# Uncharacterized protein (ARF1), Gallus gallus [F1NN08]

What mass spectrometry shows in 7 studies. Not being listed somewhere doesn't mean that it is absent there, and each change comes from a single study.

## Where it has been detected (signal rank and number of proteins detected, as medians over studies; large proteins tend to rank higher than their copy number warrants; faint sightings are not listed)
  brain | rank 180 of 6300 (1 study)
  liver | rank 280 of 5300 (1 study)
  midbrain | rank 300 of 5800 (1 study)
  chondrogenic micromass culture | rank 360 of 5900 (1 study)
  embryonic fibroblasts | rank 430 of 2300 (1 study)
  bursa of Fabricius (Gallus gallus with Reticuloendotheliosis virus) | rank 1600 of 5600 (1 study)

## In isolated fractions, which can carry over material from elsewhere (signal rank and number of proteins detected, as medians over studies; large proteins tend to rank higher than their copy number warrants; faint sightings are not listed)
  pectoralis major muscle, sarcoplasmic reticulum | rank 240 of 1700 (1 study)

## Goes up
  day 15 vs day 1 of chondrogenic culture — chondrogenic micromass cultures from chicken embryonic limb bud chondroprogenitor cells — 2.1-fold (n=3)
  day 6 vs day 1 of chondrogenic culture — chondrogenic micromass cultures from chicken embryonic limb bud chondroprogenitor cells — 2.3-fold (n=3)